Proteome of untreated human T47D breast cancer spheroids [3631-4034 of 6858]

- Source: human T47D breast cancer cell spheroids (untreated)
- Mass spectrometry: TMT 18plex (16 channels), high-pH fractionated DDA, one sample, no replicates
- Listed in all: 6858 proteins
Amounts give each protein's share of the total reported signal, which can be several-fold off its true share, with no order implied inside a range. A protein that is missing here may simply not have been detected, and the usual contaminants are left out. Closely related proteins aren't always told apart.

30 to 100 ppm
gene name	description
CCDC91	Coiled-coil domain-containing protein 91
CFAP36	Cilia- and flagella-associated protein 36
CNOT10	CCR4-NOT transcription complex subunit 10
DMAC2L	ATP synthase subunit s, mitochondrial
FIBP	Acidic fibroblast growth factor intracellular-binding protein
MPG	DNA-3-methyladenine glycosylase
MRPS21	Small ribosomal subunit protein bS21m
NDUFB4	NADH dehydrogenase [ubiquinone] 1 beta subcomplex subunit 4
NFATC4	Nuclear factor of activated T-cells, cytoplasmic 4
NLE1	Notchless protein homolog 1
PICK1	PRKCA-binding protein
RALBP1	RalA-binding protein 1
SLC2A1	Solute carrier family 2, facilitated glucose transporter member 1
SLC39A6	Zinc transporter ZIP6
SPIN1	Spindlin-1
SYNJ1	Synaptojanin-1
TNS3	Tensin-3
WAC	WW domain-containing adapter protein with coiled-coil

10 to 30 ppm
gene name	name
ACAD10	Acyl-CoA dehydrogenase family member 10
ACOX3	Peroxisomal acyl-coenzyme A oxidase 3
ACSS3	Acyl-CoA synthetase short-chain family member 3, mitochondrial
ADAM17	Disintegrin and metalloproteinase domain-containing protein 17
AFF4	AF4/FMR2 family member 4
AGPAT1	1-acyl-sn-glycerol-3-phosphate acyltransferase alpha
AGPAT3	1-acyl-sn-glycerol-3-phosphate acyltransferase gamma
AGTRAP	Type-1 angiotensin II receptor-associated protein
AIF1L	Allograft inflammatory factor 1-like
AKT2	RAC-beta serine/threonine-protein kinase
ALG1	Chitobiosyldiphosphodolichol beta-mannosyltransferase
ANKZF1	tRNA endonuclease ANKZF1
AP1S2	AP-1 complex subunit sigma-2
ARHGEF10L	Rho guanine nucleotide exchange factor 10-like protein
ARHGEF17	Rho guanine nucleotide exchange factor 17
ARMCX2	Armadillo repeat-containing X-linked protein 2
ASCC1	Activating signal cointegrator 1 complex subunit 1
ATAD3B	ATPase family AAA domain-containing protein 3B
ATG101	Autophagy-related protein 101
ATG2B	Autophagy-related protein 2 homolog B
ATL2	Atlastin-2
ATP8B1	Phospholipid-transporting ATPase IC
ATR	Serine/threonine-protein kinase ATR
ATRN	Attractin
AUH	Methylglutaconyl-CoA hydratase, mitochondrial
BABAM1	BRISC and BRCA1-A complex member 1
BABAM2	BRISC and BRCA1-A complex member 2
BCKDK	Branched-chain alpha-ketoacid dehydrogenase kinase
BCL9L	B-cell CLL/lymphoma 9-like protein
BCR	Breakpoint cluster region protein
BECN1	Beclin-1
BID	BH3-interacting domain death agonist
BIN3	Bridging integrator 3
BMI1	Polycomb complex protein BMI-1
BOLA3	BolA-like protein 3
BRAP	BRCA1-associated protein
BRD7	Bromodomain-containing protein 7
BRK1	Protein BRICK1
BSDC1	BSD domain-containing protein 1
C2CD5	C2 domain-containing protein 5
C5orf22	UPF0489 protein C5orf22
C6orf89	Bombesin receptor-activated protein C6orf89
CAMLG	Guided entry of tail-anchored proteins factor CAMLG
CAMSAP1	Calmodulin-regulated spectrin-associated protein 1
CAMSAP2	Calmodulin-regulated spectrin-associated protein 2
CAMSAP3	Calmodulin-regulated spectrin-associated protein 3
CARD19	Caspase recruitment domain-containing protein 19
CASP8	Caspase-8
CC2D1B	Coiled-coil and C2 domain-containing protein 1B
CCDC88A	Girdin
CCNT1	Cyclin-T1
CD2BP2	CD2 antigen cytoplasmic tail-binding protein 2
CDKN1B	Cyclin-dependent kinase inhibitor 1B
CEP290	Centrosomal protein of 290 kDa
CFAP20	Cilia- and flagella-associated protein 20
CGGBP1	CGG triplet repeat-binding protein 1
CHAMP1	Chromosome alignment-maintaining phosphoprotein 1
CHDH	Choline dehydrogenase, mitochondrial
CIC	Protein capicua homolog
CLCN3	H(+)/Cl(-) exchange transporter 3
COA1	Cytochrome c oxidase assembly factor 1 homolog
COMMD7	COMM domain-containing protein 7
COQ7	NADPH-dependent 3-demethoxyubiquinone 3-hydroxylase, mitochondrial
COX5A	Cytochrome c oxidase subunit 5A, mitochondrial
COX7C	Cytochrome c oxidase subunit 7C, mitochondrial
CPVL	Probable serine carboxypeptidase CPVL
CROCC	Rootletin
CRYL1	Lambda-crystallin homolog
CSNK1E	Casein kinase I isoform epsilon
CTBP1	C-terminal-binding protein 1
CTBS	Di-N-acetylchitobiase
CTDP1	RNA polymerase II subunit A C-terminal domain phosphatase
CTDSPL2	CTD small phosphatase-like protein 2
CTU2	Cytoplasmic tRNA 2-thiolation protein 2
CXorf38	Uncharacterized protein CXorf38
CYBRD1	Plasma membrane ascorbate-dependent reductase CYBRD1
DAZAP1	DAZ-associated protein 1
DCAF13	DDB1- and CUL4-associated factor 13
DCTD	Deoxycytidylate deaminase
DCTN6	Dynactin subunit 6
DDA1	DET1- and DDB1-associated protein 1
DECR2	Peroxisomal 2,4-dienoyl-CoA reductase [(3E)-enoyl-CoA-producing]
DEF6	Differentially expressed in FDCP 6 homolog
DGUOK	Deoxyguanosine kinase, mitochondrial
DHODH	Dihydroorotate dehydrogenase (quinone), mitochondrial
DHX8	ATP-dependent RNA helicase DHX8
DICER1	Endoribonuclease Dicer
DIMT1	Dimethyladenosine transferase
DIS3L2	DIS3-like exonuclease 2
DNAJB14	DnaJ homolog subfamily B member 14
DPH5	Diphthine methyl ester synthase
DSN1	Kinetochore-associated protein DSN1 homolog
DTX3L	E3 ubiquitin-protein ligase DTX3L
EHBP1	EH domain-binding protein 1
EHMT2	Histone-lysine N-methyltransferase EHMT2
EIF1	Eukaryotic translation initiation factor 1
EIF1AD	Probable RNA-binding protein EIF1AD
ELMOD2	ELMO domain-containing protein 2
EMC8	ER membrane protein complex subunit 8
ENDOG	Endonuclease G, mitochondrial
EPG5	Ectopic P granules protein 5 homolog
EPHB4	Ephrin type-B receptor 4
EPN3	Epsin-3
ERCC3	General transcription and DNA repair factor IIH helicase/translocase subunit XPB
ERCC4	DNA repair endonuclease XPF
EXOSC1	Exosome complex component CSL4
EXOSC6	Exosome complex component MTR3
EXOSC8	Exosome complex component RRP43
FADD	FAS-associated death domain protein
FAHD2A	Oxaloacetate tautomerase FAHD2A, mitochondrial
FAM20B	Glycosaminoglycan xylosylkinase
FAM83D	Protein FAM83D
FAM98A	Protein FAM98A
FARP1	FERM, ARHGEF and pleckstrin domain-containing protein 1
FCHO2	F-BAR domain only protein 2
FIS1	Mitochondrial fission 1 protein
FLVCR1	Choline/ethanolamine transporter FLVCR1
FNDC3A	Fibronectin type-III domain-containing protein 3A
FNDC3B	Fibronectin type III domain-containing protein 3B
GABPA	GA-binding protein alpha chain
GALC	Galactocerebrosidase
GALK2	N-acetylgalactosamine kinase
GCA	Grancalcin
GLE1	mRNA export factor GLE1
GNL3L	Guanine nucleotide-binding protein-like 3-like protein
GNPDA2	Glucosamine-6-phosphate deaminase 2
GPNMB	Transmembrane glycoprotein NMB
GPRC5C	G-protein coupled receptor family C group 5 member C
GPX4	Phospholipid hydroperoxide glutathione peroxidase GPX4
GTF2B	Transcription initiation factor IIB
GTF3C3	General transcription factor 3C polypeptide 3
GTPBP1	GTP-binding protein 1
HDHD2	Haloacid dehalogenase-like hydrolase domain-containing protein 2
HEATR5B	HEAT repeat-containing protein 5B
HECTD4	Probable E3 ubiquitin-protein ligase HECTD4
HGH1	Protein HGH1 homolog
HLCS	Biotin--protein ligase
HMG20B	SWI/SNF-related matrix-associated actin-dependent regulator of chromatin subfamily E member 1-related
HNRNPLL	Heterogeneous nuclear ribonucleoprotein L-like
HPS3	BLOC-2 complex member HPS3
HSF1	Heat shock factor protein 1
HTRA2	Serine protease HTRA2, mitochondrial
IFIH1	Interferon-induced helicase C domain-containing protein 1
IFIT3	Interferon-induced protein with tetratricopeptide repeats 3
IGFBP2	Insulin-like growth factor-binding protein 2
IMP4	U3 small nucleolar ribonucleoprotein protein IMP4
INCENP	Inner centromere protein
INTS14	Integrator complex subunit 14
IQGAP3	Ras GTPase-activating-like protein IQGAP3
IRS1	Insulin receptor substrate 1
KCTD1	BTB/POZ domain-containing protein KCTD1
KDM3A	Lysine-specific demethylase 3A
KDM5B	Lysine-specific demethylase 5B
KIAA2013	Uncharacterized protein KIAA2013
KIDINS220	Kinase D-interacting substrate of 220 kDa
KIF21A	Kinesin-like protein KIF21A
KIN	DNA/RNA-binding protein KIN17
KLF8	Krueppel-like factor 8
KRI1	Protein KRI1 homolog
LAMTOR1	Ragulator complex protein LAMTOR1
LIMCH1	LIM and calponin homology domains-containing protein 1
LIMS1	LIM and senescent cell antigen-like-containing domain protein 1
LRRFIP2	Leucine-rich repeat flightless-interacting protein 2
MAPK7	Mitogen-activated protein kinase 7
MAPRE3	Microtubule-associated protein RP/EB family member 3
MARS2	Methionine--tRNA ligase, mitochondrial
MDP1	Magnesium-dependent phosphatase 1
MEAF6	Chromatin modification-related protein MEAF6
MED13L	Mediator of RNA polymerase II transcription subunit 13-like
MED18	Mediator of RNA polymerase II transcription subunit 18
MEMO1	Protein MEMO1
MFN1	Mitofusin-1
MICALL1	MICAL-like protein 1
MIDEAS	Mitotic deacetylase-associated SANT domain protein
MINDY1	Ubiquitin carboxyl-terminal hydrolase MINDY-1
MLF2	Myeloid leukemia factor 2
MOCS2	Molybdopterin synthase catalytic subunit
MRPL30	Large ribosomal subunit protein uL30m
MRPL40	Large ribosomal subunit protein mL40
MRPS30	Large ribosomal subunit protein mL65
MT-ND1	NADH-ubiquinone oxidoreductase chain 1
MTHFS	5-formyltetrahydrofolate cyclo-ligase
MTMR1	Phosphatidylinositol-3-phosphate phosphatase MTMR1
MTMR12	Myotubularin-related protein 12
MTPN	Myotrophin
MXRA7	Matrix-remodeling-associated protein 7
MYCBP2	E3 ubiquitin-protein ligase MYCBP2
MYO5B	Unconventional myosin-Vb
NAA20	N-alpha-acetyltransferase 20
NARS2	Asparaginyl-tRNA synthetase
NAT1	Arylamine N-acetyltransferase 1
NCAPG2	Condensin-2 complex subunit G2
NDUFA13	NADH dehydrogenase [ubiquinone] 1 alpha subcomplex subunit 13
NDUFB11	NADH dehydrogenase [ubiquinone] 1 beta subcomplex subunit 11, mitochondrial
NDUFB9	NADH dehydrogenase [ubiquinone] 1 beta subcomplex subunit 9
NEMP1	Nuclear envelope integral membrane protein 1
NFYC	Nuclear transcription factor Y subunit gamma
NISCH	Nischarin
NR2F2	COUP transcription factor 2
NRDE2	Nuclear exosome regulator NRDE2
NSA2	Ribosome biogenesis protein NSA2 homolog
NSL1	Kinetochore-associated protein NSL1 homolog
NSRP1	Nuclear speckle splicing regulatory protein 1
NT5DC2	5'-nucleotidase domain-containing protein 2
NUDT1	Oxidized purine nucleoside triphosphate hydrolase
NUDT16L1	Tudor-interacting repair regulator protein
NUP35	Nucleoporin NUP35
OASL	2'-5'-oligoadenylate synthase-like protein
OPA3	Optic atrophy 3 protein
ORC2	Origin recognition complex subunit 2
ORC4	Origin recognition complex subunit 4
OTUD6B	Deubiquitinase OTUD6B
OXCT1	Succinyl-CoA:3-ketoacid coenzyme A transferase 1, mitochondrial
OXSM	3-oxoacyl-[acyl-carrier-protein] synthase, mitochondrial
P3H4	Endoplasmic reticulum protein SC65
PADI3	Protein-arginine deiminase type-3
PAK4	Serine/threonine-protein kinase PAK 4
PARD3	Partitioning defective 3 homolog
PARL	Presenilin-associated rhomboid-like protein, mitochondrial
PARS2	Probable proline--tRNA ligase, mitochondrial
PATJ	InaD-like protein
PAWR	PRKC apoptosis WT1 regulator protein
PDZD11	PDZ domain-containing protein 11
PELP1	Proline-, glutamic acid- and leucine-rich protein 1
PEX11B	Peroxisomal membrane protein 11B
PFDN1	Prefoldin subunit 1
PFKFB4	6-phosphofructo-2-kinase/fructose-2,6-bisphosphatase 4
PHF2	Lysine-specific demethylase PHF2
PHLDA2	Pleckstrin homology-like domain family A member 2
PI4KA	Phosphatidylinositol 4-kinase alpha
PI4KB	Phosphatidylinositol 4-kinase beta
PIN1	Peptidyl-prolyl cis-trans isomerase NIMA-interacting 1
PLCD1	1-phosphatidylinositol 4,5-bisphosphate phosphodiesterase delta-1
PLXNA3	Plexin-A3
POGLUT1	Protein O-glucosyltransferase 1
POLD2	DNA polymerase delta subunit 2
POLD3	DNA polymerase delta subunit 3
POLR1G	DNA-directed RNA polymerase I subunit RPA34
POLR3D	DNA-directed RNA polymerase III subunit RPC4
POLRMT	DNA-directed RNA polymerase, mitochondrial
PPIL1	Peptidyl-prolyl cis-trans isomerase-like 1
PPIL2	RING-type E3 ubiquitin-protein ligase PPIL2
PRIM2	DNA primase large subunit
PRKAB2	5'-AMP-activated protein kinase subunit beta-2
PRKCI	Protein kinase C iota type
PRKRIP1	PRKR-interacting protein 1
PRMT7	Protein arginine N-methyltransferase 7
PRUNE1	Exopolyphosphatase PRUNE1
PTBP3	Polypyrimidine tract-binding protein 3
PTCD1	Pentatricopeptide repeat-containing protein 1, mitochondrial
PTPRA	Receptor-type tyrosine-protein phosphatase alpha
PXK	PX domain-containing protein kinase-like protein
PXMP2	Peroxisomal membrane protein 2
QPCTL	Glutaminyl-peptide cyclotransferase-like protein
QSOX1	Sulfhydryl oxidase 1
RAB12	Ras-related protein Rab-12
RAB24	Ras-related protein Rab-24
RAP1A	Ras-related protein Rap-1A
RAP2B	Ras-related protein Rap-2b
RAP2C	Ras-related protein Rap-2c
RASA1	Ras GTPase-activating protein 1
RBCK1	RanBP-type and C3HC4-type zinc finger-containing protein 1
RBM15B	Putative RNA-binding protein 15B
RBM19	Probable RNA-binding protein 19
RBMS1	RNA-binding motif, single-stranded-interacting protein 1
RBMXL1	RNA binding motif protein, X-linked-like-1
RBPJ	Recombining binding protein suppressor of hairless
RHBDD2	Rhomboid domain-containing protein 2
RICTOR	Rapamycin-insensitive companion of mTOR
RIMOC1	RAB7A-interacting MON1-CCZ1 complex subunit 1
RNASEL	2-5A-dependent ribonuclease
RNF113A	E3 ubiquitin-protein ligase RNF113A
RPA3	Replication protein A 14 kDa subunit
RPP30	Ribonuclease P protein subunit p30
RPRD1A	Regulation of nuclear pre-mRNA domain-containing protein 1A
RPRD2	Regulation of nuclear pre-mRNA domain-containing protein 2
RPS6KA5	Ribosomal protein S6 kinase alpha-5
RTL8C	Retrotransposon Gag-like protein 8C
RTN2	Reticulon-2
RUNDC1	RUN domain-containing protein 1
S100A8	Protein S100-A8
SAT2	Thialysine N-epsilon-acetyltransferase
SCAF8	SR-related and CTD-associated factor 8
SCCPDH	Saccharopine dehydrogenase-like oxidoreductase
SCFD2	Sec1 family domain-containing protein 2
SDE2	Splicing regulator SDE2
SDR16C5	Epidermal retinol dehydrogenase 2
SDSL	Serine dehydratase-like
SEC24B	Protein transport protein Sec24B
SEPTIN10	Septin-10
SETD2	Histone-lysine N-methyltransferase SETD2
SIPA1	Signal-induced proliferation-associated protein 1
SLAIN2	SLAIN motif-containing protein 2
SLC12A7	Solute carrier family 12 member 7
SLC25A22	Mitochondrial glutamate carrier 1
SLC25A35	Solute carrier family 25 member 35
SLC35A4	SLC35A4 upstream open reading frame protein
SLC35F6	Solute carrier family 35 member F6
SLC38A10	Solute carrier family 38 member 10
SLC44A1	Choline transporter-like protein 1
SLMAP	Sarcolemmal membrane-associated protein
SLU7	Pre-mRNA-splicing factor SLU7
SMARCAL1	SWI/SNF-related matrix-associated actin-dependent regulator of chromatin subfamily A-like protein 1
SMG7	Nonsense-mediated mRNA decay factor SMG7
SMYD5	Protein-lysine N-trimethyltransferase SMYD5
SOWAHC	Ankyrin repeat domain-containing protein SOWAHC
SOX9	Transcription factor SOX-9
SPATA20	Spermatogenesis-associated protein 20
SRCAP	Helicase SRCAP
STAM2	Signal transducing adapter molecule 2
STAMBP	STAM-binding protein
STEAP3	Metalloreductase STEAP3
STRN3	Striatin-3
STX16	Syntaxin-16
STX17	Syntaxin-17
SUMF1	Formylglycine-generating enzyme
SUMO1	Small ubiquitin-related modifier 1
SZRD1	SUZ RNA-binding domain-containing
TACC2	Transforming acidic coiled-coil-containing protein 2
TACC3	Transforming acidic coiled-coil-containing protein 3
TANC1	Protein TANC1
TAPBP	Tapasin
TERF2IP	Telomeric repeat-binding factor 2-interacting protein 1
TGFBRAP1	Transforming growth factor-beta receptor-associated protein 1
THNSL1	Threonine synthase-like 1
TIMM21	Mitochondrial import inner membrane translocase subunit Tim21
TMBIM6	Bax inhibitor 1
TMEM11	Transmembrane protein 11, mitochondrial
TMEM141	Transmembrane protein 141
TMEM167B	Protein kish-B
TMEM205	Transmembrane protein 205
TMEM263	Transmembrane protein 263
TOM1L2	TOM1-like protein 2
TOP3A	DNA topoisomerase 3-alpha
TRAM1	Translocating chain-associated membrane protein 1
TRAPPC2L	Trafficking protein particle complex subunit 2-like protein
TRIM21	E3 ubiquitin-protein ligase TRIM21
TRIM4	E3 ubiquitin-protein ligase TRIM4
TRIM47	E3 ubiquitin-protein ligase TRIM47
TRIP4	Activating signal cointegrator 1
TRMT2A	tRNA (uracil-5-)-methyltransferase homolog A
TRPM4	Transient receptor potential cation channel subfamily M member 4
TRUB1	Pseudouridylate synthase TRUB1
TSC22D4	TSC22 domain family protein 4
TSEN34	tRNA-splicing endonuclease subunit Sen34
TSPO	Translocator protein
TSPYL1	Testis-specific Y-encoded-like protein 1
TTC9	Tetratricopeptide repeat protein 9A
TUBA4A	Tubulin alpha-4A chain
TUT1	Speckle targeted PIP5K1A-regulated poly(A) polymerase
UBE2L6	Ubiquitin/ISG15-conjugating enzyme E2 L6
UBL5	Ubiquitin-like protein 5
UBTD1	Ubiquitin domain-containing protein 1
UCK2	Uridine-cytidine kinase 2
UNC13D	Protein unc-13 homolog D
URB2	Unhealthy ribosome biogenesis protein 2 homolog
USP16	Ubiquitin carboxyl-terminal hydrolase 16
USP19	Ubiquitin carboxyl-terminal hydrolase 19
USP34	Ubiquitin carboxyl-terminal hydrolase 34
USP4	Ubiquitin carboxyl-terminal hydrolase 4
UTP15	U3 small nucleolar RNA-associated protein 15 homolog
UTP25	U3 small nucleolar RNA-associated protein 25 homolog
UTP4	U3 small nucleolar RNA-associated protein 4 homolog
VANGL1	Vang-like protein 1
VMA12	Vacuolar ATPase assembly protein VMA12
VPS35L	VPS35 endosomal protein-sorting factor-like
VWA8	von Willebrand factor A domain-containing protein 8
WDR37	WD repeat-containing protein 37
WDR4	tRNA (guanine-N(7)-)-methyltransferase non-catalytic subunit WDR4
WDR46	WD repeat-containing protein 46
WDR6	tRNA (34-2'-O)-methyltransferase regulator WDR6
WDR7	WD repeat-containing protein 7
WDR73	Integrator complex assembly factor WDR73
WDR77	Methylosome protein WDR77
WIPF2	WAS/WASL-interacting protein family member 2
XPO6	Exportin-6
ZC3H7A	Zinc finger CCCH domain-containing protein 7A
ZDHHC5	Palmitoyltransferase ZDHHC5
ZFYVE21	Zinc finger FYVE domain-containing protein 21
ZFYVE26	Zinc finger FYVE domain-containing protein 26
ZMYM3	Zinc finger MYM-type protein 3
ZNF24	Zinc finger protein 24
ZNF385A	Zinc finger protein 385A
ZNF687	Zinc finger protein 687
ZNHIT2	Zinc finger HIT domain-containing protein 2
ZWINT	Outer kinetochore KNL1 complex subunit ZWINT